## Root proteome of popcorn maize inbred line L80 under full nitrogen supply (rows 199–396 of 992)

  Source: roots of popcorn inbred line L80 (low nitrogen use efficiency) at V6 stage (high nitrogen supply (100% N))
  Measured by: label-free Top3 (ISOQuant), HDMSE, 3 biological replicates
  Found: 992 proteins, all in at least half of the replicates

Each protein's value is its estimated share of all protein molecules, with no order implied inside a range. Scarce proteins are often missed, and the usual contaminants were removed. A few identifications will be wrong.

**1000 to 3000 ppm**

| gene name | accession | name |
| --- | --- | --- |
| A0A804MJF9 | A0A804MJF9 | O-methyltransferase ZRP4 |
| A0A804NTK6 | A0A804NTK6 | Phenylalanine ammonia-lyase |
| A0A804QF98 | A0A804QF98 | PEROXIDASE_4 domain-containing protein |
| A0A804QJX5 | A0A804QJX5 | 3-hydroxybutyryl-CoA epimerase |
| A0A804R918 | A0A804R918 | Pept_C1 domain-containing protein |
| aoc | Q6RW09 | allene-oxide cyclase |
| aos2 | A0A096PQR7 | Cytochrome P450 CYP74A19 |
| CNR7 | D9HP23 | Cell number regulator 7 |
| CPN60II | Q43298 | Chaperonin CPN60-2, mitochondrial |
| GRF1 | P49106 | 14-3-3-like protein GF14-6 |
| K7UCH1 | K7UCH1 | CCT-theta |
| LOC100191222 | B4FTJ0 | Triosephosphate isomerase |
| LOC100191912 | B4FAM6 | 60S ribosomal protein L13a-1 |
| LOC100192117 | Q29SB6 | Pathogenesis-related protein 10 |
| LOC100192989 | B4FB55 | Ras-related protein ARA-3 |
| LOC100193148 | A0A1D6KJW6 | 5'-methylthioadenosine/S-adenosylhomocysteine nucleosidase 2 |
| LOC100193263 | A0A1D6L9A0 | 40S ribosomal protein S26 |
| LOC100193695 | A0A804NG04 | Ketol-acid reductoisomerase |
| LOC100193726 | A0A1D6HV45 | Coatomer subunit gamma |
| LOC100194044 | A0A804R0P7 | Ribosomal_S10 domain-containing protein |
| LOC100194153 | B4FHM5 | 60S ribosomal protein L37a |
| LOC100217123 | A0A1D6MAN2 | dolichyl-diphosphooligosaccharide--protein glycotransferase |
| LOC100273061 | A0A1D6FHV4 | Peroxidase |
| LOC100273104 | A0A804RDN1 | Peroxidase |
| LOC100273230 | A0A1D6HR40 | Dirigent protein |
| LOC100273283 | B4FU88 | Peroxidase |
| LOC100273311 | A0A804ND31 | Aspartate aminotransferase |
| LOC100273341 | B4FUS2 | 40S ribosomal protein S18 |
| LOC100273396 | A0A1D6N6H1 | Actin-7 |
| LOC100274318 | B4FBF6 | Mitochondrial dicarboxylate/tricarboxylate transporter DTC |
| LOC100277743 | A0A804QSF7 | Lipase_3 domain-containing protein |
| LOC100279351 | A0A1D6E530 | Peroxidase |
| LOC100279748 | K7VNE0 | phosphoenolpyruvate carboxykinase (ATP) |
| LOC100280237 | K7UVD7 | Ribonuclease |
| LOC100280644 | B6TXX0 | Ribose-phosphate pyrophosphokinase 4 |
| LOC100280801 | A0A804LVD2 | 40S ribosomal protein S25 |
| LOC100281241 | A0A804Q3A7 | V-type proton ATPase subunit C |
| LOC100281760 | A0A804RAR4 | Beta-glucosidase 12 |
| LOC100282167 | A0A804NW83 | Mediator of RNA polymerase II transcription subunit 36b |
| LOC100282772 | B6TB97 | Ribosomal protein S3 |
| LOC100282843 | A0A804NG48 | GTP-binding nuclear protein |
| LOC100283417 | A0A1D6KJP4 | peptidylprolyl isomerase |
| LOC100284180 | C0PNT2 | 40S ribosomal protein S24 |
| LOC100285201 | B6TMW7 | Transaminase/ transferase, transferring nitrogenous groups |
| LOC100285997 | A0A804N3I2 | shikimate dehydrogenase (NADP(+)) |
| LOC100286319 | B6UHQ8 | Blue copper protein |
| LOC100304363 | C0HF51 | Zinc finger (C3HC4-type RING finger) family protein |
| LOC100381766 | A0A1D6JW69 | V-type proton ATPase subunit a |
| LOC100382075 | C0P455 | 60S ribosomal protein L4-1 |
| LOC100382493 | C0P8C6 | CCT-theta |
| LOC100382805 | A0A804MNZ3 | Glucose-6-phosphate isomerase |
| LOC100382880 | A0A1D6GQ42 | Cell division cycle protein 48 |
| LOC100383563 | A0A804NSQ7 | glycerophosphodiester phosphodiesterase |
| LOC100384185 | K7V1U2 | Eukaryotic translation initiation factor 5B |
| LOC100384840 | A0A1D6MR42 | Coatomer subunit beta |
| LOC100501867 | C4J6K9 | Guanosine nucleotide diphosphate dissociation inhibitor |
| LOC103504721 | B4FW07 | 60S ribosomal protein L36 |
| LOC103627358 | A0A1D6HBU2 | glycerophosphodiester phosphodiesterase |
| LOC103629584 | A0A1D6LNJ7 | 60S acidic ribosomal protein P3 |
| LOC103635086 | A0A804UFY0 | ATP citrate synthase |
| LOC103638381 | C0P848 | Formate dehydrogenase, mitochondrial |
| LOC103640647 | A0A1D6IQ41 | Clathrin heavy chain |
| LOC103645840 | A0A1D6DW07 | D-3-phosphoglycerate dehydrogenase |
| LOC103649588 | A0A804MXZ4 | Sodium/calcium exchanger family protein / calcium-binding EF hand family protein |
| LOC107548102 | D7NLB3 | Peroxidase |
| LOC109943525 | A0A1D6KXF9 | Phenylalanine ammonia-lyase |
| LOC541705 | A0A804LU84 | Pyruvate dehydrogenase E1 component subunit beta |
| LOC542177 | C0PGG5 | Pyruvate kinase |
| LOC542344 | B4FTU3 | Plastid phosphate/phosphoenolpyruvate translocator2 |
| LOC542360 | A0A1D6K5D2 | Nucleoredoxin1 |
| LOC542510 | K7VX77 | Phosphotransferase |
| lox4 | C0P840 | Lipoxygenase |
| nad2 | Q6R9J9 | NADH dehydrogenase subunit 2 |
| P93804 | P93804 | Phosphoglucomutase, cytoplasmic 1 |
| PER2 | Q9FEQ8 | Peroxidase 2 |
| pht2 | Q49B46 | H(+)/Pi cotransporter |
| PMA1_0 | A0A3L6E5Y7 | Plasma membrane ATPase |
| Q9SE94 | Q9SE94 | Methylenetetrahydrofolate reductase (NADH) 1 |
| TUBA6 | P33627 | Tubulin alpha-6 chain |
| vdac2 | Q9SPD7 | Outer mitochondrial membrane protein porin |
| ZEAMMB73_Zm00001d009638 | A0A1D6FKV6 | Ketol-acid reductoisomerase |
| ZEAMMB73_Zm00001d023379 | K7TM64 | Pyruvate kinase |

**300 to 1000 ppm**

| symbol | protein id | name |
| --- | --- | --- |
| A0A804LLZ6 | A0A804LLZ6 | SCP domain-containing protein |
| A0A804N9N7 | A0A804N9N7 | Signal recognition particle subunit SRP72 |
| A0A804NLI1 | A0A804NLI1 | 6-phosphogluconate dehydrogenase, decarboxylating |
| A0A804PVU6 | A0A804PVU6 | Elongation factor 1-gamma |
| A0A804QZ77 | A0A804QZ77 | 3-oxoacyl-[acyl-carrier-protein] synthase |
| A0A804R818 | A0A804R818 | Calcium-dependent phosphotriesterase superfamily protein |
| B4FT85 | B4FT85 | Isochorismate synthase 1 |
| BIPE3 | O24581 | Luminal-binding protein 3 |
| IDI2 | A0A804NKY9 | Methylthioribose-1-phosphate isomerase |
| LOC100191283 | B4F891 | Tyrosine aminotransferase |
| LOC100191479 | B4F8Y4 | Transmembrane 9 superfamily member |
| LOC100191848 | B4FAE1 | Ras-related protein RABD2c |
| LOC100192002 | A0A1D6JYK5 | Calcium pump2 |
| LOC100192778 | B4FCK9 | 60S ribosomal protein L22-2 |
| LOC100192829 | A0A804UDC9 | Enoyl-[acyl-carrier-protein] reductase |
| LOC100192878 | B6SJ08 | 60S ribosomal protein L18 |
| LOC100193158 | B4FE06 | Ras-related protein RABA1f |
| LOC100193258 | B4FEE3 | 60S ribosomal protein L27 |
| LOC100193424 | B4FEZ7 | Nicotianamine aminotransferase1 |
| LOC100193501 | A0A1D6EJ91 | Clathrin heavy chain |
| LOC100193672 | B4G0R0 | 60S ribosomal protein L33-B |
| LOC100193878 | A0A1D6FNK4 | 60S ribosomal protein L11-1 |
| LOC100194034 | B4FH68 | Peroxidase |
| LOC100194289 | B4FI53 | 60S ribosomal protein L32 |
| LOC100194311 | A0A1D6NV83 | Proteasome subunit beta |
| LOC100216841 | A0A804R1C7 | Ribosomal protein L19 |
| LOC100217069 | B4FL79 | Nascent polypeptide-associated complex subunit alpha-like protein 3 |
| LOC100217128 | B4FLJ3 | Isocitrate dehydrogenase |
| LOC100217171 | B4FXX2 | 60S ribosomal protein L34 |
| LOC100272371 | A0A804Q317 | Isocitrate dehydrogenase |
| LOC100272602 | A0A804U844 | ADP,ATP carrier protein |
| LOC100272855 | A0A804P4D4 | T-complex protein 1 subunit eta |
| LOC100273017 | B4FSB0 | Guanosine nucleotide diphosphate dissociation inhibitor |
| LOC100273676 | B4FWX5 | dihydroxy-acid dehydratase |
| LOC100273717 | A0A804UGB5 | DEAD-box ATP-dependent RNA helicase 56 |
| LOC100273881 | B4FXY5 | Dolichyl-diphosphooligosaccharide--protein glycosyltransferase subunit 2 |
| LOC100274292 | B4G019 | Hydroxyproline-rich glycoprotein family protein |
| LOC100274311 | B4G066 | methylmalonate-semialdehyde dehydrogenase (CoA acylating) |
| LOC100277773 | B6TZS3 | Autophagy-related protein |
| LOC100279194 | A0A1D6H9J3 | Acetyl-coenzyme A synthetase |
| LOC100279917 | B6TGG7 | 3-oxoacyl-[acyl-carrier-protein] synthase |
| LOC100279930 | A0A804Q3T4 | Succinate dehydrogenase [ubiquinone] flavoprotein subunit, mitochondrial |
| LOC100280083 | C4J6R6 | V-type proton ATPase subunit |
| LOC100280177 | B4FQ61 | 30S ribosomal protein S8, chloroplastic |
| LOC100280498 | K7UGR2 | Putative TCP-1/cpn60 chaperonin family protein isoform 1 |
| LOC100280657 | A0A804MWG4 | Ribos_L4_asso_C domain-containing protein |
| LOC100280993 | A0A804QZG9 | 60S ribosomal protein L9 |
| LOC100281040 | A0A804RED5 | Aconitate hydratase |
| LOC100281207 | A0A1D6HNG1 | Transmembrane 9 superfamily member |
| LOC100281701 | B6SXW8 | RuBisCO large subunit-binding protein subunit alpha |
| LOC100281806 | B6SZ69 | Heat shock cognate 70 kDa protein 2 |
| LOC100282128 | A0A1D6GEX5 | Short chain alcohol dehydrogenase1 |
| LOC100282190 | B4FQM2 | Pyrophosphate--fructose 6-phosphate 1-phosphotransferase subunit beta |
| LOC100282254 | A0A804QYV6 | 60S ribosomal protein L13 |
| LOC100282399 | A0A804Q666 | Aspartic proteinase oryzasin-1 |
| LOC100282847 | B7ZYX8 | UDP-glucose 6-dehydrogenase |
| LOC100282862 | B6T7B2 | 30S ribosomal protein S4, chloroplastic |
| LOC100282981 | A0A1D6H1J8 | Glyceraldehyde-3-phosphate dehydrogenase |
| LOC100283145 | C4JAE0 | Glycine-rich RNA-binding protein RZ1A |
| LOC100283444 | C0P4T5 | aspartate--tRNA ligase |
| LOC100283826 | B4FS90 | Cysteine protease 1 |
| LOC100283947 | B6TNF1 | Calnexin |
| LOC100283974 | A0A804Q6H8 | S5 DRBM domain-containing protein |
| LOC100284250 | A0A1D6EBE5 | NDR1/HIN1-like 1 |
| LOC100284721 | B4G1P9 | 3-N-debenzoyl-2-deoxytaxol N-benzoyltransferase |
| LOC100284808 | B6SIA2 | 40S ribosomal protein S26 |
| LOC100285108 | A0A804PVR0 | HATPase_c domain-containing protein |
| LOC100285146 | A0A804N4S5 | adenine phosphoribosyltransferase |
| LOC100285357 | C0HGE1 | Extensin-like protein |
| LOC100285365 | B4FWD0 | NAD(P)H dehydrogenase (quinone) |
| LOC100304277 | A0A804LD80 | Aconitate hydratase |
| LOC100381530 | C0HGT5 | T-complex protein 1 subunit delta |
| LOC100382965 | A0A1D6IYV8 | 26S proteasome non-ATPase regulatory subunit 1 homolog |
| LOC100384215 | A0A1D6E5Z0 | Phenylalanine ammonia-lyase |
| LOC100501384 | A0A1D6LEN7 | MA3 domain-containing protein |
| LOC103629384 | A0A1D6LJS9 | Chaperonin 60 subunit beta 2 chloroplastic |
| LOC103630430 | A0A804PZR8 | Delta-1-pyrroline-5-carboxylate synthase |
| LOC103631868 | A0A804Q5X5 | Peroxidase |
| LOC103632841 | A0A1D6I5Q9 | Mitochondrial phosphate carrier protein 2 mitochondrial |
| LOC103633334 | A0A1D6IHP1 | ARM repeat superfamily protein |
| LOC103640907 | K7TY03 | Alanine--tRNA ligase |
| LOC103643205 | A0A1D6KMU9 | Transmembrane 9 superfamily member |
| LOC103643902 | A0A096UGL9 | Exportin-2 |
| LOC103646667 | A0A1D6EEC1 | Putative translation elongation/initiation factor family protein |
| LOC103646899 | A0A1D6EGA9 | Aconitate hydratase |
| LOC103651348 | A0A1D6NFL0 | glutamate synthase (NADH) |
| LOC103652531 | A0A1D6NEN5 | ABC transporter B family member 9 |
| LOC103652905 | K7UQK1 | Protein transport protein SEC23 |
| LOC103653801 | K7UH13 | Adenosine kinase |
| LOC123689090 | A0A804QG64 | Peroxidase |
| LOC541654 | C4J0N7 | Low-temperature-induced cysteine proteinase-like |
| LOC541699 | A0A1D6N1Z8 | 6-phosphogluconate dehydrogenase, decarboxylating |
| LOC541700 | A0A804PSB8 | 6-phosphogluconate dehydrogenase, decarboxylating |
| LOC541946 | K7TIN2 | Glycine cleavage system P protein |
| LOC542217 | A0A1D6F5U0 | Alpha-mannosidase |
| LOC542363 | A0A804M3I9 | Alcohol dehydrogenase 1 |
| LOC542417 | B4F946 | Tubulin beta chain |
| LOC542617 | Q9ZQX9 | 40S ribosomal protein S27 |
| LOC542641 | B4FJ27 | 40S ribosomal protein S24 |
| LOC542695 | A0A804Q434 | MFS domain-containing protein |
| LOC542702 | A0A804MZ91 | phospholipase D |
| LOC542726 | A0A804NNG7 | Ribosomal_S13_N domain-containing protein |
| LOC542727 | A0A1D6NVZ6 | 3-phosphoshikimate 1-carboxyvinyltransferase |
| LOC542747 | A0A096RFR6 | Eukaryotic translation initiation factor 3 subunit A |
| LOC732740 | A0A1D6LKF6 | Serine/threonine-protein phosphatase 2A 65 kDa regulatory subunit A beta isoform |
| lox3 | Q8W0V2 | Lipoxygenase |
| PER66 | A5H454 | Peroxidase 66 |
| PIP1-6 | Q9ATN0 | Aquaporin PIP1-6 |
| Ppc1C | Q9SAZ6 | phosphoenolpyruvate carboxylase |
| RAB2A | P49103 | Ras-related protein Rab-2-A |
| UPTG | P80607 | Probable UDP-arabinopyranose mutase 1 |
| YPTM2 | Q05737 | GTP-binding protein YPTM2 |
| ZEAMMB73_Zm00001d003457 | C4J9R0 | PLAT domain-containing protein 3 |
| ZEAMMB73_Zm00001d010413 | A0A1D6FQV1 | ER membrane protein complex subunit 1 |
| ZEAMMB73_Zm00001d040084 | A0A1D6MN18 | Fructose-bisphosphate aldolase |
| ZmpOMT1 | Q768R5 | Oxo-glutarate/malate transporter1 |